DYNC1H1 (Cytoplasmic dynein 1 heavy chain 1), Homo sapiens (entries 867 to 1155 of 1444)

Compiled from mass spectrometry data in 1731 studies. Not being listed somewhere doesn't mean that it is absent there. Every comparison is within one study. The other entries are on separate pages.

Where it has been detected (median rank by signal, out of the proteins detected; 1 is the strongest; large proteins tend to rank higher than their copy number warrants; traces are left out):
- HK-2 cells: #950 of 4600 (2 studies, 500 to 1400)
- jejunal enterocytes: #1100 of 6200 (1 study)
- dental pulp: #420 of 870 (1 study)
- SUP-T1 cells: #760 of 2700 (2 studies, 200 to 1300)
- thrombus: #700 of 2300 (1 study)
- skeletal muscle: #680 of 2100 (17 studies, middle half 270 to 970)
- 3D intestinal model: #490 of 1100 (1 study)
- lymph node: #680 of 2000 (1 study)
- colon cancer cells: #1200 of 6100 (1 study)
- SK-N-BE(2)-C cells: #1000 of 4700 (1 study)
- RT-112 cells: #790 of 2600 (2 studies, 9 to 1600)
- arterial media: #400 of 670 (1 study)
- bone marrow: #980 of 3800 (2 studies, 920 to 1000)
- Huh7 cells (Homo sapiens with Zika virus): #680 of 1800 (1 study)
- bronchoalveolar lavage fluid: #720 of 1900 (4 studies, 420 to 1000)
- HMEC-1 cells: #980 of 3300 (1 study)
- primary hepatocytes: #1200 of 4900 (3 studies, 700 to 1300)
- intestine: #840 of 2400 (2 studies, 260 to 1400)
- B cells: #930 of 2900 (3 studies, 22 to 1200)
- seminal vesicle: #750 of 1800 (1 study)
- 1411H cells: #830 of 2100 (1 study)
- Huh-7 Lunet cells: #1000 of 2700 (1 study)
- dermal interstitial fluid: #730 of 1300 (1 study)
- Huh7 cells (Homo sapiens with Dengue virus): #870 of 1800 (1 study)
- melanoma tumor: #1100 of 2700 (1 study)
- tear fluid: #1100 of 2700 (6 studies, 69 to 1500)
- HEK293A cells: #1400 of 4400 (1 study)
- placenta: #850 of 1600 (3 studies, 140 to 1100)
- intervertebral disc: #810 of 1400 (1 study)
- saliva (microbial community with Homo sapiens): #750 of 1100 (1 study)
- rectal cancer: #1400 of 4000 (1 study)
- intracellular in epithelial cells (Pseudomonas aeruginosa with Homo sapiens): #1500 of 4200 (1 study)
- outer annulus fibrosus: #890 of 1500 (1 study)
- HSC-6 cells: #1300 of 3200 (1 study)
- amniotic fluid cells: #1100 of 2200 (2 studies)
- Huh7 cells (Homo sapiens with Poliovirus): #1000 of 1800 (1 study)
- hTERT-BJ-5ta fibroblasts: #1200 of 2300 (1 study)
- duodenum: #950 of 1500 (1 study)
- cultured adipocytes: #1900 of 6000 (1 study)
- surgical drain fluid: #1000 of 1700 (1 study)
- HCT-15 cells: #2100 of 5900 (2 studies, 500 to 3600)
- alveolar type 2 epithelial cells: #1400 of 2600 (1 study)
- blood: #1800 of 3400 (1 study)
- SCC-25 cells: #1800 of 3300 (1 study)
- pancreatic cancer cell lines: #1900 of 3500 (1 study)
- dental plaque (microbial community with Homo sapiens): #1700 of 2500 (1 study)

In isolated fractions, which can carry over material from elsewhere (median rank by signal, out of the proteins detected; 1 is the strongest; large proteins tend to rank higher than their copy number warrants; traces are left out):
- angular gyrus, sarkosyl-insoluble fraction: #1 of 7500 (1 study)
- iPSC-derived cortical neurons, insoluble fraction: #1 of 3200 (1 study)
- angular gyrus, Sarkosyl-soluble fraction: #2 of 4000 (1 study)
- MDA-MB-231 cells, sheddome supernatant: #2 of 2100 (1 study)
- Huh7 cells, cytoplasm: #4 of 5700 (1 study)
- fibroblasts, organelles (Homo sapiens with Murine respirovirus): #5 of 6700 (1 study)
- fibroblasts, organelles: #5 of 6700 (1 study)
- K562 cells, NP-40-soluble fraction: #5 of 5400 (1 study)
- cerebral cortex, synaptoneurosomes: #5 of 5400 (1 study)
- HepG2 cells, mitochondria: #3 of 1700 (1 study)
- metastatic melanoma tissue, extracellular vesicles: #6 of 6000 (1 study)
- fetal cortex cerebroids, insoluble extracellular matrix fraction: #4 of 2500 (1 study)
- primary NK cells, extracellular vesicles: #4 of 1700 (1 study)
- PNT2 cells, membranes: #6 of 3000 (1 study)
- retinal pigment epithelium, mitochondria-enriched fraction: #9 of 4100 (1 study)
- substantia nigra pars compacta, neuromelanin granules: #5 of 1200 (1 study)
- SK-BR-3 cells, membranes: #8 of 2500 (1 study)
- spinal cord, synaptoneurosomes: #13 of 5500 (1 study)
- RPE1 cells, chromatin: #12 of 4600 (1 study)
- HEK293T cells, FUS droplets: #10 of 2400 (1 study)
- fibroblasts, cytosol: #17 of 6100 (1 study)
- fibroblasts, cytosol (Homo sapiens with Murine respirovirus): #17 of 5900 (1 study)
- Ewing sarcoma xenograft tumors, plasma membrane (Homo sapiens with Mus musculus): #10 of 1800 (1 study)
- cerebral cortex, sarkosyl-insoluble fraction: #10 of 1800 (1 study)
- plasma cells, cell surface: #14 of 3500 (1 study)
- HF-TERT fibroblasts, cell surface (Homo sapiens with human cytomegalovirus): #10 of 1700 (1 study)
- PC-3 cells, membranes: #17 of 4600 (1 study)
- fibroblasts, nucleus: #23 of 6600 (1 study)
- U2OS cells, mitochondria: #13 of 2100 (1 study)
- fibroblasts, nucleus (Homo sapiens with Murine respirovirus): #24 of 6600 (1 study)
- brain microvessels, microvessels: #13 of 1600 (1 study)
- trophectoderm stem cells, nanovesicles: #15 of 2100 (1 study)
- Caco-2 cells, membranes: #17 of 2600 (1 study)
- RT4 cells, amyloid fraction: #12 of 1300 (1 study)
- HT-1197 cells, amyloid fraction: #13 of 1500 (1 study)
- H522 cells, culture medium: #12 of 1300 (1 study)
- MIHA cells, extracellular vesicles: #16 of 1800 (1 study)
- K562 cells, lysosomal insoluble fraction: #26 of 3600 (1 study)
- lung cancer cell lines, culture medium: #28 of 4100 (1 study)
- DiFi cells, extracellular nanoparticles: #17 of 1300 (1 study)
- fetal cortex cerebroids, soluble ECM fraction: #25 of 2800 (1 study)
- H2228 cells, culture medium: #18 of 1300 (1 study)
- cerebral cortex, insoluble fraction: #18 of 1200 (1 study)
- HIPEC cells, extracellular vesicles: #25 of 2200 (1 study)
- HIPEC cells, extracellular vesicles (Homo sapiens with Human betaherpesvirus 5): #26 of 2300 (1 study)
- breast adipose tissue, extracellular vesicles: #26 of 2300 (1 study)
- HEK293 cells, soluble fraction: #36 of 4300 (1 study)
- cerebral cortex, microvessels: #43 of 6100 (1 study)
- HEK293T cells, extracellular vesicles: #28 of 2300 (4 studies, 23 to 160)
- MDA-MB-231 cells, culture medium: #32 of 2800 (2 studies, 13 to 52)
- breast fibroblasts, extracellular vesicles: #21 of 1100 (1 study)
- virions (Human betaherpesvirus 5 with Homo sapiens): #30 of 2300 (2 studies, 29 to 31)
- Expi293F cells, extracellular vesicles: #34 of 2900 (1 study)
- H1975 cells, culture medium: #22 of 1200 (1 study)
- white matter, extracellular vesicles: #39 of 3500 (1 study)
- SH-SY5Y cells, mitochondria: #36 of 3000 (1 study)
- cancer-associated fibroblasts, culture medium: #43 of 4100 (1 study)
- colorectal cancer cell lines, culture medium: #43 of 4100 (1 study)
- KE-37 cells, centrosomes: #37 of 3000 (1 study)
- HBEC34-KT cells, culture medium: #49 of 5000 (1 study)
- fetal cortex cerebroids, cellular CHAPS-soluble fraction: #36 of 2700 (1 study)
- appendix, lysosome-enriched fraction: #35 of 2100 (1 study)
- brain, sarkosyl-insoluble fraction: #39 of 2500 (1 study)
- LNCaP cells, extracellular vesicles: #49 of 3800 (1 study)
- kidney organoids, cellular fraction: #52 of 4100 (1 study)
- frontal cortex, extracellular matrix: #25 of 900 (1 study)
- PANC-1 cells, extracellular vesicles: #42 of 2500 (1 study)
- Jurkat cells, extracellular vesicles: #46 of 3100 (2 studies, 37 to 56)
- keratinocytes, integrin adhesion complexes: #32 of 1500 (1 study)
- K562 cells, lysosomes: #53 of 3700 (1 study)
- HEK293T cells, microsomes: #70 of 6400 (1 study)
- H1299 cells, nuclear inclusions: #51 of 3300 (1 study)
- SW1573 cells, culture medium: #28 of 970 (1 study)
- trophectoderm stem cells, extracellular vesicles: #44 of 2300 (1 study)
- Huh7 cells, culture medium: #37 of 1400 (1 study)
- cingulate gyrus, sarkosyl-insoluble fraction: #33 of 1100 (1 study)
- brain microvascular endothelial cells, extracellular vesicles (Homo sapiens with Escherichia coli): #35 of 1200 (1 study)
- MDA-MB-231 cells, exosomes: #24 of 530 (1 study)
- MIA PaCa-2 cells, membranes: #53 of 2300 (1 study)
- placenta, extracellular matrix: #37 of 1100 (1 study)
- MHCC97L cells, extracellular vesicles: #43 of 1500 (1 study)
- spinal cord, insoluble fraction: #30 of 690 (1 study)
- LAPC-4 cells, extracellular vesicles: #87 of 5600 (1 study)
- subventricular zone, extracellular matrix: #31 of 700 (1 study)
- placental mesenchymal stromal cells, extracellular vesicles: #36 of 880 (1 study)
- HAP1 cells, nucleus: #61 of 2400 (1 study)
- ARH-77 cells, cell surface: #64 of 2500 (1 study)
- iPSC-derived motor neurons, synaptosomes: #74 of 3300 (1 study)
- MDA-MB-231 cells, mitochondria: #59 of 2100 (1 study)
- IMR-90 cells, lysosomes: #47 of 1300 (1 study)
- HPDE cells, culture medium: #60 of 2000 (1 study)
- RPE1 cells, DNA-protein cross-links: #64 of 2200 (1 study)
- KM12L4a cells, culture medium: #73 of 2700 (1 study)
- parietal cortex, extracellular matrix: #34 of 590 (1 study)
- HUVEC, extracellular matrix deposit: #58 of 1700 (1 study)
- lung fibroblasts, extracellular matrix: #43 of 850 (1 study)
- KOPN-8 cells, cell surface: #71 of 2100 (1 study)
- HaCaT cells, cell surface: #51 of 1100 (1 study)
- HNSCC cell lines, culture medium: #87 of 3000 (1 study)
- SW480 cells, extracellular vesicles: #64 of 1600 (2 studies, 53 to 76)
- breast cancer bone metastatic cells, Dact1 condensates: #53 of 1100 (1 study)
- MCF-12F cells, mitochondria: #74 of 2100 (1 study)
- kidney organoids, extracellular matrix: #97 of 3500 (1 study)
- L363 cells, cell surface: #89 of 3000 (1 study)
- RPMI 8226 cells, cell surface: #88 of 2900 (2 studies, 82 to 95)
- cerebrospinal fluid, extracellular vesicles: #36 of 470 (1 study)
- MCF-7 cells, extracellular vesicles: #76 of 2000 (4 studies, 23 to 380)
- BJAB cells, cell surface: #53 of 940 (1 study)
- BEL-1 cells, cell surface: #84 of 2300 (1 study)
- BV-173 cells, cell surface: #88 of 2500 (1 study)
- brain microvascular endothelial cells, extracellular vesicles: #69 of 1500 (3 studies, 25 to 220)
- skin, cellular extract: #68 of 1500 (1 study)
- frontal cortex, high-speed pellet: #59 of 1100 (1 study)
- BxPC-3 cells, extracellular vesicles (Homo sapiens with Rattus norvegicus): #57 of 960 (1 study)
- lung microvascular endothelial cells, culture medium: #32 of 300 (1 study)
- myotubes, culture medium: #93 of 2500 (1 study)
- MOLM-14 cells, extracellular vesicles: #100 of 2800 (1 study)
- MHCCLM3 cells, extracellular vesicles: #73 of 1500 (1 study)
- bronchoalveolar lavage fluid, depleted of abundant proteins: #80 of 1700 (1 study)
- Huh7 cells, nucleus: #130 of 4200 (1 study)
- DOK cells, migrasomes: #98 of 2300 (1 study)
- iPSC-derived astrocytes, extracellular vesicles (Homo sapiens with JC polyomavirus): #120 of 3600 (1 study)
- naive pluripotent stem cells, chromatin: #160 of 5600 (1 study)
- endothelial cells, soluble fraction: #49 of 530 (1 study)
- MDA-MB-468 cells, culture medium: #110 of 2400 (1 study)
- trophectoderm stem cells, cell surface: #69 of 1000 (1 study)
- PC-3 cells, extracellular vesicles: #100 of 2300 (2 studies, 7 to 200)
- SK-MEL-147 cells, extracellular vesicles: #49 of 500 (1 study)
- hippocampus, extracellular matrix: #50 of 500 (1 study)
- HCT116 cells, extracellular vesicles: #97 of 1800 (1 study)
- bronchial epithelial cells, mucus: #140 of 4000 (1 study)
- nasal epithelial cells, mucus: #140 of 4000 (1 study)
- seminal plasma, extracellular vesicles: #110 of 2200 (1 study)
- C-33 A cells, cytoplasm: #110 of 2300 (1 study)
- cerebral organoids, extracellular vesicles: #82 of 1300 (1 study)
- U2OS cells, SDS-insoluble fraction: #73 of 1000 (1 study)
- THP-1 cells, cell surface: #54 of 540 (1 study)
- Caco-2 cells, extracellular vesicles: #95 of 1700 (1 study)
- omentum, extracellular matrix: #63 of 730 (1 study)
- 16HBE14o- cells, extracellular vesicles: #69 of 830 (1 study)
- pancreatic cancer cell lines, nucleus: #130 of 2800 (1 study)
- T47D cells, mitochondria: #110 of 2100 (1 study)
- pancreatic stellate cells, culture medium: #110 of 2100 (1 study)
- iPSC-derived astrocytes, extracellular vesicles: #150 of 3600 (1 study)
- aortic valve, extracellular vesicles: #74 of 900 (1 study)
- HEK293T cells, polyG inclusions: #56 of 520 (1 study)
- brain white matter, myelin: #170 of 4600 (1 study)
- vascular smooth muscle cells, extracellular vesicles: #120 of 2300 (2 studies, 12 to 230)
- HCT116 cells, membranes: #140 of 3100 (2 studies, 40 to 240)
- H1703 cells, culture medium: #84 of 1100 (1 study)
- K562 cells, extracellular vesicles: #110 of 1700 (2 studies, 65 to 150)
- HEK293 cells, mitochondria: #150 of 3100 (6 studies, 68 to 880)
- EBV B lymphoblastoid cells, cell surface: #140 of 2700 (1 study)
- MCF7 cells, membrane and organelle fraction: #110 of 1800 (1 study)
- retina, RIPA buffer extract: #180 of 4600 (1 study)
- MEG-01 cells, secretome: #130 of 2300 (1 study)
- iPSC-derived cardiac fibroblast matrix, decellularized extracellular matrix: #210 of 5700 (1 study)
- PANC-1 cells, culture medium: #130 of 2200 (2 studies, 39 to 220)
- prefrontal cortex, large extracellular vesicles: #91 of 1100 (1 study)
- brain tumor, extracellular matrix: #54 of 340 (1 study)
- liver, low-speed pellet: #180 of 3600 (1 study)
- HEK293T cells, lysosomes: #160 of 2700 (1 study)
- TOM-1 cells, cell surface: #140 of 2300 (1 study)
- pancreatic cancer cells, culture medium: #110 of 1300 (1 study)
- HCT116 cells, nucleus: #190 of 4100 (2 studies, 52 to 340)
- HEK293 cells, culture medium: #160 of 2500 (1 study)
- gastric mucus, mucus: #97 of 970 (1 study)
- foreskin fibroblasts, cytoplasm: #240 of 5900 (1 study)
- SUP-B15 cells, cell surface: #150 of 2300 (1 study)
- HCT116 cells, cytoplasm: #170 of 3000 (2 studies, 15 to 330)
- adipocytes, mitochondria: #140 of 2000 (1 study)
- HEK293 cells, polysome fractions 9-10: #170 of 2900 (1 study)
- MDA-MB-231 cells, extracellular vesicles: #140 of 1800 (6 studies, 67 to 430)
- U-87 MG cells, extracellular vesicles: #46 of 210 (1 study)
- HEp3 xenograft tumor, extracellular matrix (Homo sapiens with Mus musculus): #43 of 180 (1 study)
- cerebellum, extracellular matrix: #63 of 390 (1 study)
- BEAS-2B cells, nucleus: #190 of 3600 (1 study)
- RS4;11 cells, cell surface: #170 of 2600 (1 study)
- HUVEC, culture medium: #180 of 3100 (1 study)
- stomach, ultrafiltrate below 10 kDa: #130 of 1700 (1 study)
- ASC52telo cells, extracellular vesicles: #200 of 3700 (1 study)
- pancreatic cancer stem cells, culture medium: #120 of 1400 (1 study)
- SEM cells, cell surface: #160 of 2400 (1 study)
- prefrontal cortex, extracellular matrix: #62 of 350 (1 study)
- pancreatic cancer cell lines, culture medium: #180 of 2900 (2 studies, 31 to 340)
- glioblastoma cells, culture medium: #170 of 2300 (2 studies, 43 to 290)
- cerebral cortex, synaptosomes: #100 of 840 (1 study)
- COLO 205 cells, extracellular vesicles: #160 of 2100 (1 study)
- retina, lysis buffer extract: #240 of 4400 (1 study)
- vascular smooth muscle cells, extracellular matrix: #80 of 480 (1 study)
- IMR-90 cells, insoluble fraction: #310 of 7300 (1 study)
- cancer-associated myofibroblasts, culture medium: #120 of 1000 (1 study)
- endometrial tumor, extracellular vesicles: #110 of 900 (1 study)
- SHEP21N cells, membranes: #220 of 3200 (1 study)
- HT-29 cells, extracellular vesicles: #200 of 2300 (1 study)
- MIA PaCa-2 cells, cell surface: #150 of 1300 (1 study)
- REH cells, cell surface: #200 of 2300 (1 study)
- HEK293 cells, cytosol: #200 of 2200 (2 studies, 94 to 300)
- brain microvascular endothelial cells, culture medium: #170 of 1700 (1 study)
- iPSC-derived astrocytes, culture medium: #240 of 3100 (1 study)
- BxPC-3 cells, extracellular vesicles: #260 of 3600 (2 studies, 60 to 460)
- HEK293F cells, cytoplasm: #330 of 5700 (1 study)
- skin, soluble ECM extract: #120 of 700 (1 study)
- NCI-H358 cells in decellularized lung scaffold, extracellular matrix extract (Homo sapiens with Rattus norvegicus): #240 of 3000 (1 study)
- pancreatic cancer cell lines, cell surface: #260 of 3600 (1 study)
- HEK293T cells, culture medium: #180 of 1600 (1 study)
- carotid atherosclerotic plaque, extracellular vesicles: #140 of 980 (2 studies, 94 to 190)
- AC16 cells, extracellular vesicles: #210 of 2000 (1 study)
- engineered vascular tissue, ECM-enriched extract (guanidine): #410 of 7800 (1 study)
- engineered vascular tissue, soluble extract: #420 of 8100 (1 study)
- virions (Zaire ebolavirus with Homo sapiens): #270 of 3300 (1 study)
- liver, microsomes: #300 of 3800 (1 study)
- LoVo cells, extracellular vesicles: #220 of 2000 (1 study)
- CD4+ T cells, extracellular vesicles: #160 of 1000 (1 study)
- middle frontal gyrus, membranes: #210 of 1700 (1 study)
- glomerulus, extracellular matrix-enriched fraction: #170 of 1100 (1 study)
- Capan-2 cells, culture medium: #120 of 560 (1 study)
- KBM-7 cells, chromatin: #300 of 3200 (1 study)
- H1299 cells, extracellular vesicles: #130 of 640 (1 study)
- skin, amyloid fibril extract: #230 of 1900 (1 study)
- JEG-3 cells, extracellular vesicles: #210 of 1600 (1 study)
- U2OS cells, mitochondrial membranes: #330 of 3600 (1 study)
- KG-1a cells, SMA-resistant membranes: #280 of 2700 (1 study)
- MCF7 cells, cytosol: #160 of 810 (1 study)
- MT-2 cells, culture medium (Homo sapiens with human T-lymphotropic virus 1): #160 of 830 (1 study)
- pancreatic stellate cells, cell surface: #230 of 1800 (1 study)
- kidney tubulointerstitium, extracellular matrix-enriched fraction: #220 of 1500 (1 study)
- U2OS cells, microtubule-enriched residue: #300 of 2800 (1 study)
- frontal cortex, sarkosyl-insoluble fraction: #210 of 1400 (2 studies, 37 to 380)
- H69AR cells, membranes: #160 of 830 (1 study)
- PANC-1 cells, cell surface: #210 of 1400 (1 study)
- HCT116 cells, mitochondria: #300 of 2700 (1 study)
- fibroblasts, culture medium: #240 of 1700 (1 study)
- SupT1 cells, virions (Homo sapiens with Human immunodeficiency virus 1): #110 of 370 (1 study)
- MDA-MB-231 cells, nucleus: #390 of 4600 (1 study)
- MOLM-13 cells, mitochondria: #270 of 2100 (1 study)
- lens, urea-insoluble fraction: #120 of 400 (1 study)
- HEK293 cells, polysome fractions 11-20: #280 of 2300 (1 study)
- Caco-2 cells, culture medium: #280 of 2200 (1 study)
- prefrontal cortex, small extracellular vesicles: #140 of 510 (1 study)
- RPE-1 cells, cell-derived extracellular matrix: #210 of 1200 (1 study)
- AMO-1 cells, cell surface: #310 of 2600 (3 studies, 67 to 310)
- neutrophils, cytosol: #240 of 1500 (1 study)